## 30S ribosomal protein S1 (rpsA), Pseudomonas putida

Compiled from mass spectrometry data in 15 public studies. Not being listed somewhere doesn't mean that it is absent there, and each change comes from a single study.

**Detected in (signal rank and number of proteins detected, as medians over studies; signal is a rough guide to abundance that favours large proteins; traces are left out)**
* cultured cells; rank 13 of 2000 (14 studies, middle half 10 to 18)

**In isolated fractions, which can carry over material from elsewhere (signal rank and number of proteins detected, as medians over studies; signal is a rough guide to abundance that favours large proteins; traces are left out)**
* cultured cells, membranes; rank 13 of 2400 (1 study)

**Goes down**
* membrane-enriched fraction of cultured Pseudomonas putida BIRD-1 ΔaepXVW mutant cells; 2-aminoethylphosphonate as sole phosphorus source vs low phosphate: 1.7-fold (n=3)
* Pseudomonas putida KT2440 CRISPRi strains engineered for isoprenol production; CRISPRi PP_0368+PP_0751+PP_0812+PP_0815 vs control strain: 1.5-fold (n=3)
* Pseudomonas putida KT2440 CRISPRi strains engineered for isoprenol production; CRISPRi PP_0368+PP_0751+PP_0812 vs control strain: 1.5-fold (n=3)
* Pseudomonas putida KT2440 CRISPRi strains engineered for isoprenol production; CRISPRi PP_0368+PP_0812+PP_0813+PP_0815 vs control strain: 1.5-fold (n=3)
* Pseudomonas putida KT2440 CRISPRi strains engineered for isoprenol production; CRISPRi PP_0813+PP_0814+PP_0815 vs control strain: 1.8-fold (n=3)

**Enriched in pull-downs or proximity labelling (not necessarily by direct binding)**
* Pseudomonas putida KT2440 cells labeled in situ and enriched on streptavidin; PQQ2 probe vs native PQQ: 2.4-fold (n=4)